**Chlamydomonas reinhardtii FAP174 – Flagellar Associated Protein 174___(1 of 1) PTHR13168//PTHR13168:SF0 - ASSOCIATE OF C-MYC AMY-1 // C-MYC-BINDING PROTEIN**

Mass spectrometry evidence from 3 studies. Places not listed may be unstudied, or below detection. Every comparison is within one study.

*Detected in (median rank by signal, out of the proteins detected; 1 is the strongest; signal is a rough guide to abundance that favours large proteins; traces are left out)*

• cultured cells: #1200 of 2800 (3 studies, 1200 to 2200)

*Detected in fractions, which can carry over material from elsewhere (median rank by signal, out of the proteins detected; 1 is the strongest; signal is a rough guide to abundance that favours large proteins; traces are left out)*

• cilia: #31 of 940 (1 study)

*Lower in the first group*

• Chlamydomonas reinhardtii cells grown photoautotrophically in TP medium (strains CC-124, CC-125 and CC-4375 IFT46::YFP); high light for 24 h vs normal light: 1.6x (n=12)